## Trypanosoma cruzi Sarcoplasmic reticulum glycoprotein (TCDM_00515)

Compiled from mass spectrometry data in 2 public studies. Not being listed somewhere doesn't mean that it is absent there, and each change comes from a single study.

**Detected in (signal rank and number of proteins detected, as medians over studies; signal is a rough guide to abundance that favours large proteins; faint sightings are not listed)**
cultured cells (Trypanosoma cruzi with Rattus norvegicus) | no. 430 of 3100 (1 study)
cultured cells | no. 750 of 3400 (2 studies, 600 to 900)

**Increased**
Trypanosoma cruzi Sylvio X10 amastigotes purified from infected H9-C2 cardiomyocyte cultures vs Trypanosoma cruzi Sylvio X10 epimastigotes from axenic culture; amastigotes vs epimastigotes: 1.4x (n=4)
Trypanosoma cruzi Sylvio X10 cell culture-derived trypomastigotes from infected H9-C2 cardiomyocyte cultures vs Trypanosoma cruzi Sylvio X10 epimastigotes from axenic culture; cell-derived trypomastigotes vs epimastigotes: 1.6x (n=4)